Title: Organelle assignments of proteins in mock-infected human foreskin fibroblasts at 72 hours (1 to 483 of 1449)

Human foreskin fibroblasts were mock-infected and harvested after 72 hours, as an uninfected control for a cytomegalovirus infection time course. Organelles were separated by density gradient fractionation, and proteins were assigned to compartments from how their profiles across the fractions matched those of organelle markers.

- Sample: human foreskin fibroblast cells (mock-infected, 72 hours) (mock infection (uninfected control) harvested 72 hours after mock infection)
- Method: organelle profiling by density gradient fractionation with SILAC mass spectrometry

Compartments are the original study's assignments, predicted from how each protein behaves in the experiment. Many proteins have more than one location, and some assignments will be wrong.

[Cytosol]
- AARS1 [P49588]
- ABR [Q12979]  annotated in UniProt as cell projection and dendritic spine
- ACLY [P53396]
- ACO1 [P21399]
- ACTG1 [P63261]
- ACTN1 [P12814]
- ACTR3 [P61158]
- ADH5 [P11766]
- ADSS2 [P30520]
- AHCY [P23526]
- AHCYL1 [O43865]
- AIDA [Q96BJ3]
- AK1 [P00568]
- AKR1B1 [P15121]
- AKR1C2 [P52895]
- ALDOA [P04075]
- ANKRD13A [Q8IZ07]  annotated in UniProt as cell membrane and late endosome
- ANXA1 [P04083]
- ANXA11 [P50995]
- ANXA2 [P07355]  annotated in UniProt as secreted and extracellular space
- ANXA4 [P09525]  annotated in UniProt as zymogen granule membrane
- ANXA5 [P08758]
- ANXA6 [P08133]
- APEH [P13798]
- APPL2 [Q8NEU8]
- APRT [P07741]
- ARCN1 [P48444]
- ARF1 [P84077]  annotated in UniProt as Golgi and synapse
- ARF4 [P18085]  annotated in UniProt as Golgi and membrane
- ARF5 [P84085]
- ARHGAP1 [Q07960]
- ARHGAP17 [Q68EM7]
- ARHGDIA [P52565]
- ARL1 [P40616]  annotated in UniProt as Golgi and membrane
- ARPC1A [Q92747]
- ARPC1B [O15143]
- ARPC2 [O15144]
- ARPC3 [O15145]
- ARPC4 [P59998]
- ARPC5L [Q9BPX5]
- ASNS [P08243]
- ATIC [P31939]
- BCAT1 [P54687]
- BRK1 [Q8WUW1]
- BROX [Q5VW32]  annotated in UniProt as nucleus
- BZW1 [Q7L1Q6]
- CAB39 [Q9Y376]
- CALD1 [Q05682]
- CAMK2D [Q13557]  annotated in UniProt as cell membrane and sarcolemma
- CAND1 [Q86VP6]
- CAP1 [Q01518]  annotated in UniProt as cell membrane
- CAP2 [P40123]  annotated in UniProt as cell membrane
- CAPG [P40121]
- CAPN1 [P07384]
- CAPN2 [P17655]
- CAPNS1 [P04632]
- CAPZA2 [P47755]
- CAPZB [P47756]
- CARHSP1 [Q9Y2V2]
- CARS1 [P49589]
- CCT2 [P78371]
- CCT3 [P49368]
- CCT4 [P50991]
- CCT5 [P48643]
- CCT6A [P40227]
- CCT7 [Q99832]
- CCT8 [P50990]
- CD248 [Q9HCU0]  annotated in UniProt as membrane
- CD99 [P14209]  annotated in UniProt as membrane
- CD99L2 [Q8TCZ2]  annotated in UniProt as cell membrane and cell junction
- CDC37 [Q16543]
- CDCP1 [Q9H5V8]  annotated in UniProt as cell membrane and secreted
- CDV3 [Q9UKY7]
- CFL1 [P23528]
- CFL2 [Q9Y281]
- CHMP2A [O43633]  annotated in UniProt as late endosome membrane and nucleus
- CLIC1 [O00299]
- CLIC4 [Q9Y696]
- CMPK1 [P30085]
- CNDP2 [Q96KP4]
- CNN1 [P51911]
- CNN3 [Q15417]
- COPB1 [P53618]
- COPG1 [Q9Y678]
- COPS2 [P61201]
- COPS4 [Q9BT78]
- COPZ1 [P61923]
- CORO1B [Q9BR76]
- COTL1 [Q14019]
- CPNE3 [O75131]
- CRIP2 [P52943]
- CRK [P46108]
- CROCC [Q5TZA2]
- CSNK2B [P67870]  annotated in UniProt as nucleus
- CSRP1 [P21291]  annotated in UniProt as nucleus
- CSTB [P04080]
- CTTN [Q14247]
- DBI [P07108]  annotated in UniProt as endoplasmic reticulum and Golgi
- DCTN4 [Q9UJW0]
- DDAH1 [O94760]
- DDAH2 [O95865]
- DDB1 [Q16531]
- DLGAP4 [Q9Y2H0]  annotated in UniProt as membrane
- DNAJA2 [O60884]  annotated in UniProt as membrane
- DNM2 [P50570]
- DPP3 [Q9NY33]
- DPYSL2 [Q16555]
- DSTN [P60981]
- DYNC1LI2 [O43237]
- DYNLRB1 [Q9NP97]
- EEA1 [Q15075]
- EEF1A1 [P68104]
- EEF1G [P26641]
- EEF2 [P13639]
- EFHD2 [Q96C19]  annotated in UniProt as membrane raft
- EHD1 [Q9H4M9]  annotated in UniProt as recycling endosome membrane and early endosome membrane
- EHD4 [Q9H223]  annotated in UniProt as early endosome membrane and recycling endosome membrane
- EIF1AX [P47813]
- EIF3B [P55884]
- EIF3I [Q13347]
- EIF3K [Q9UBQ5]
- EIF3L [Q9Y262]
- EIF3M [Q7L2H7]
- EIF4A1 [P60842]
- EIF4E [P06730]
- EIF4G1 [Q04637]
- EIF4G2 [P78344]
- EIF6 [P56537]
- ELOB [Q15370]  annotated in UniProt as nucleus
- ELOC [Q15369]  annotated in UniProt as nucleus
- EMD [P50402]  annotated in UniProt as nucleus
- ENO1 [P06733]
- EPRS1 [P07814]
- ESD [P10768]
- ETF1 [P62495]
- EXOC8 [Q8IYI6]
- EZR [P15311]
- FABP5 [Q01469]
- FAH [P16930]
- FAM114A1 [Q8IWE2]
- FASN [P49327]
- FBLIM1 [Q8WUP2]
- FDPS [P14324]
- FERMT2 [Q96AC1]
- FHL1 [Q13642]
- FHL2 [Q14192]
- FKBP1A [P62942]
- FKBP4 [Q02790]
- FSCN1 [Q16658]
- G6PD [P11413]
- GART [P22102]
- GBE1 [Q04446]
- GBP1 [P32455]
- GDI1 [P31150]
- GDI2 [P50395]
- GET3 [O43681]
- GFPT1 [Q06210]
- GLO1 [Q04760]
- GOT1 [P17174]
- GPI [P06744]
- GPS1 [Q13098]
- GPX4 [P36969]
- GRB2 [P62993]
- GSN [P06396]
- GSPT1 [P15170]
- GSS [P48637]
- GSTM3 [P21266]
- GSTO1 [P78417]
- GYG1 [P46976]
- HARS1 [P12081]
- HERC4 [Q5GLZ8]
- HGS [O14964]
- HINT1 [P49773]
- HSP90AA1 [P07900]
- HSP90AB1 [P08238]
- HSPA4 [P34932]
- HSPB1 [P04792]
- HSPH1 [Q92598]
- IDH1 [O75874]
- IGF2BP3 [O00425]
- INF2 [Q27J81]
- IPO7 [O95373]
- IPO9 [Q96P70]
- ITPA [Q9BY32]
- KCTD10 [Q9H3F6]  annotated in UniProt as nucleus
- KCTD12 [Q96CX2]  annotated in UniProt as presynaptic cell membrane and postsynaptic cell membrane
- KIF5B [P33176]
- KLC1 [Q07866]
- KPNA3 [O00505]
- KPNB1 [Q14974]
- LDHA [P00338]
- LDHB [P07195]
- LPP [Q93052]
- MAGED2 [Q9UNF1]
- MAP2K1 [Q02750]
- MAP2K2 [P36507]
- MAPK1 [P28482]
- MAPK3 [P27361]
- MAPRE1 [Q15691]
- MAT2A [P31153]
- MDH1 [P40925]
- MEAK7 [Q6P9B6]
- MSN [P26038]
- MT1X [P80297]
- MTSS2 [Q765P7]
- MVP [Q14764]
- NAA15 [Q9BXJ9]
- NAGK [Q9UJ70]
- NAP1L1 [P55209]
- NARS1 [O43776]
- NCK1 [P16333]
- NCKAP1 [Q9Y2A7]  annotated in UniProt as cell membrane and cell projection
- NIBAN1 [Q9BZQ8]
- NIBAN2 [Q96TA1]
- NME1 [P15531]
- NNMT [P40261]
- NPEPPS [P55786]
- NQO1 [P15559]
- NRAS [P01111]  annotated in UniProt as cell membrane and Golgi
- NSF [P46459]
- NT5C2 [P49902]
- NUDC [Q9Y266]
- NUDT2 [P50583]
- NXN [Q6DKJ4]
- OLA1 [Q9NTK5]
- OPTN [Q96CV9]
- OSTF1 [Q92882]
- PAFAH1B1 [P43034]
- PAICS [P22234]
- PALLD [Q8WX93]
- PARP4 [Q9UKK3]
- PARVA [Q9NVD7]
- PAWR [Q96IZ0]
- PCBP1 [Q15365]
- PDCD6IP [Q8WUM4]
- PDE5A [O76074]
- PDLIM1 [O00151]
- PDLIM2 [Q96JY6]
- PDLIM4 [P50479]
- PDLIM5 [Q96HC4]
- PDLIM7 [Q9NR12]
- PEA15 [Q15121]
- PEBP1 [P30086]
- PEPD [P12955]
- PFKL [P17858]
- PFKP [Q01813]
- PFN1 [P07737]
- PGAM1 [P18669]
- PGD [P52209]
- PGK1 [P00558]
- PGLS [O95336]
- PGM1 [P36871]
- PGM3 [O95394]
- PHGDH [O43175]
- PHLDA3 [Q9Y5J5]
- PI4KA [P42356]
- PITPNB [P48739]  annotated in UniProt as Golgi and endoplasmic reticulum
- PKM [P14618]
- PLCB1 [Q9NQ66]
- PLCB3 [Q01970]
- PLEKHO2 [Q8TD55]
- PLIN3 [O60664]
- PLS3 [P13797]
- PPA1 [Q15181]
- PPIA [P62937]
- PPP1CA [P62136]
- PPP1R7 [Q15435]  annotated in UniProt as nucleus
- PPP2CA [P67775]
- PPP2R1A [P30153]
- PPP3CB [P16298]
- PPP3R1 [P63098]
- PRDX1 [Q06830]
- PRDX2 [P32119]
- PRDX6 [P30041]
- PREP [P48147]
- PRKAR1A [P10644]  annotated in UniProt as cell membrane
- PRKAR2A [P13861]
- PRKCA [P17252]
- PRMT1 [Q99873]
- PSAT1 [Q9Y617]
- PSMA1 [P25786]
- PSMA2 [P25787]
- PSMA3 [P25788]
- PSMA4 [P25789]
- PSMA5 [P28066]
- PSMA6 [P60900]
- PSMA7 [O14818]
- PSMB1 [P20618]
- PSMB2 [P49721]
- PSMB4 [P28070]
- PSMB5 [P28074]
- PSMB7 [Q99436]
- PSMC2 [P35998]
- PSMC4 [P43686]
- PSMC5 [P62195]
- PSMD13 [Q9UNM6]
- PSMD14 [O00487]
- PSMD2 [Q13200]
- PSMD3 [O43242]
- PSMD5 [Q16401]
- PSME1 [Q06323]
- PSME2 [Q9UL46]
- PTGES3 [Q15185]
- PTGR1 [Q14914]
- PTMS [P20962]
- PTPA [Q15257]
- PTPN23 [Q9H3S7]
- PXN [P49023]
- PYGB [P11216]
- QPRT [Q15274]
- RAB11FIP1 [Q6WKZ4]
- RAB23 [Q9ULC3]
- RAB34 [Q9BZG1]
- RACK1 [P63244]
- RAD23B [P54727]
- RAN [P62826]
- RANBP1 [P43487]
- RANGAP1 [P46060]
- RAP1GDS1 [P52306]
- RARS1 [P54136]
- RHOA [P61586]
- RHOC [P08134]  annotated in UniProt as cell membrane and cleavage furrow
- RHOG [P84095]  annotated in UniProt as cell membrane
- RNH1 [P13489]
- RNPEP [Q9H4A4]  annotated in UniProt as secreted
- RO60 [P10155]
- ROCK1 [Q13464]
- RPGRIP1 [Q96KN7]  annotated in UniProt as cell projection and cilium
- RPS12 [P25398]
- RPS16 [P62249]
- RPS19 [P39019]
- RPS25 [P62851]
- RPS28 [P62857]
- RPS6 [P62753]
- RPSA [P08865]
- RUVBL1 [Q9Y265]
- RUVBL2 [Q9Y230]
- S100A10 [P60903]
- S100A11 [P31949]
- S100A13 [Q99584]
- S100A6 [P06703]
- SAR1A [Q9NR31]
- SARS1 [P49591]
- SCFD1 [Q8WVM8]
- SCRN1 [Q12765]
- SEC13 [P55735]
- SEC23A [Q15436]
- SEC31A [O94979]
- SERPINB1 [P30740]
- SFN [P31947]
- SH3BGRL [O75368]
- SH3BGRL3 [Q9H299]
- SH3GL1 [Q99961]
- SH3GLB1 [Q9Y371]
- SHOC2 [Q9UQ13]
- SKP1 [P63208]
- SMS [P52788]
- SMURF2 [Q9HAU4]
- SNX18 [Q96RF0]
- SNX2 [O60749]  annotated in UniProt as early endosome membrane and cell projection
- SNX6 [Q9UNH7]
- SRI [P30626]
- SRM [P19623]
- ST13 [P50502]
- STAM [Q92783]
- STIP1 [P31948]
- STK24 [Q9Y6E0]
- STMN1 [P16949]
- STMN2 [Q93045]
- STRAP [Q9Y3F4]
- SUGT1 [Q9Y2Z0]
- SWAP70 [Q9UH65]
- TAGLN [Q01995]
- TAGLN2 [P37802]
- TALDO1 [P37837]
- TAOK3 [Q9H2K8]
- TARS1 [P26639]
- TBCB [Q99426]
- TCP1 [P17987]
- TGM2 [P21980]
- THOP1 [P52888]
- TKT [P29401]
- TMSB10 [P63313]
- TOM1L2 [Q6ZVM7]
- TPD52L2 [O43399]
- TPI1 [P60174]
- TPM3 [P06753]
- TPM4 [P67936]
- TPT1 [P13693]
- TSG101 [Q99816]
- TSN [Q15631]
- TTC1 [Q99614]
- TUBB [P07437]
- TUBB2A [Q13885]
- TUBB6 [Q9BUF5]
- TWF2 [Q6IBS0]
- TXN [P10599]
- TXNDC17 [Q9BRA2]
- TXNL1 [O43396]
- TXNRD1 [Q16881]
- UBA1 [P22314]
- UBE2D3 [P61077]  annotated in UniProt as cell membrane and endosome membrane
- UBE2K [P61086]
- UBE2L3 [P68036]
- UBE2N [P61088]
- UCHL1 [P09936]
- UGDH [O60701]
- UGP2 [Q16851]
- UNC45A [Q9H3U1]
- USO1 [O60763]
- USP11 [P51784]
- USP47 [Q96K76]
- USP5 [P45974]
- USP9X [Q93008]
- VASP [P50552]
- VBP1 [P61758]
- VCL [P18206]
- VCP [P55072]
- VPS16 [Q9H269]
- VPS29 [Q9UBQ0]
- VPS35 [Q96QK1]
- VWA5A [O00534]
- WARS1 [P23381]
- WDR1 [O75083]
- XPNPEP1 [Q9NQW7]
- XPO1 [O14980]
- YAP1 [P46937]
- YARS1 [P54577]
- YKT6 [O15498]
- YWHAB [P31946]
- YWHAE [P62258]
- YWHAG [P61981]
- YWHAH [Q04917]
- YWHAQ [P27348]
- YWHAZ [P63104]
- ZYX [Q15942]

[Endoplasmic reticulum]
- ABHD12 [Q8N2K0]
- ACSL3 [O95573]
- ADPGK [Q9BRR6]  annotated in UniProt as secreted
- ALG1 [Q9BT22]
- APMAP [Q9HDC9]
- APOE [P02649]  annotated in UniProt as secreted and extracellular space
- ARL6IP5 [O75915]
- ASPH [Q12797]
- ATP13A1 [Q9HD20]
- ATP2A2 [P16615]
- BAG2 [O95816]
- C1S [P09871]  annotated in UniProt as secreted and cell surface
- CALR [P27797]
- CALU [O43852]
- CANX [P27824]
- CCDC47 [Q96A33]
- CDK5RAP3 [Q96JB5]
- CERS2 [Q96G23]
- CHID1 [Q9BWS9]  annotated in UniProt as secreted and lysosome
- CKAP4 [Q07065]
- CLPTM1 [O96005]
- CNPY2 [Q9Y2B0]
- CNPY4 [Q8N129]  annotated in UniProt as secreted
- CNTNAP1 [P78357]
- COL12A1 [Q99715]  annotated in UniProt as secreted and extracellular space
- COL1A1 [P02452]  annotated in UniProt as secreted and extracellular space
- COL1A2 [P08123]  annotated in UniProt as secreted and extracellular space
- COL3A1 [P02461]  annotated in UniProt as secreted and extracellular space
- COL4A1 [P02462]  annotated in UniProt as secreted and extracellular space
- COL4A2 [P08572]  annotated in UniProt as secreted and extracellular space
- COL5A1 [P20908]  annotated in UniProt as secreted and extracellular space
- COL6A1 [P12109]  annotated in UniProt as secreted and extracellular space
- COL6A2 [P12110]  annotated in UniProt as secreted and extracellular space
- COL6A3 [P12111]  annotated in UniProt as secreted and extracellular space
- COLGALT1 [Q8NBJ5]
- COMT [P21964]  annotated in UniProt as cytoplasm and cell membrane
- CRELD1 [Q96HD1]
- CRELD2 [Q6UXH1]
- CRTAP [O75718]  annotated in UniProt as secreted and extracellular space
- CTHRC1 [Q96CG8]  annotated in UniProt as secreted and extracellular space
- CYB5A [P00167]
- CYP51A1 [Q16850]
- DAD1 [P61803]
- DDOST [P39656]
- DDRGK1 [Q96HY6]
- DHCR24 [Q15392]
- DHCR7 [Q9UBM7]

The ER class holds translocon and oligosaccharyltransferase components such as SEC61A1 and OSTC, and the mitochondrial class holds respiratory chain and matrix enzymes. Secreted proteins such as clusterin fall into the lysosomal class, consistent with their travel through the secretory and endocytic vesicle pathway.